**ALAD Delta-aminolevulinic acid dehydratase, Bos taurus**

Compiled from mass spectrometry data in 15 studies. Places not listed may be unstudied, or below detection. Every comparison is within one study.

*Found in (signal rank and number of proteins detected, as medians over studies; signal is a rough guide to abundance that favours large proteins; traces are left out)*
- liver [#81 of 720 (1 study)]
- kidney [#400 of 5200 (1 study)]
- cumulus cells [#350 of 2100 (1 study)]
- blood serum [#220 of 400 (1 study)]
- submandibular gland [#660 of 3100 (1 study)]
- rumen epithelium [#660 of 3000 (1 study)]
- anterior pituitary [#1200 of 3800 (1 study)]
- skeletal muscle [#620 of 940 (1 study)]
- arcuate nucleus [#1700 of 4300 (1 study)]
- blastocyst [#1300 of 2300 (1 study)]
- soft palate epithelial cells (Bos taurus with Foot-and-mouth disease virus) [#1400 of 2400 (1 study)]
- testis [#2000 of 4400 (1 study)]

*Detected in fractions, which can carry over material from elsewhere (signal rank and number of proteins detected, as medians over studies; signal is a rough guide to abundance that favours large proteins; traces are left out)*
- liver, membranes [#170 of 1000 (1 study)]

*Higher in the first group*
- conventional differentiation medium vs undifferentiated myoblasts in myoblast medium — primary bovine myoblast lines derived from skeletal muscle and expanded in culture — 1.7× (n=2)

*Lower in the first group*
- heat inactivation after EV depletion vs no heat inactivation — small extracellular vesicles isolated by ultracentrifugation from foetal bovine serum — 2.8× (n=3)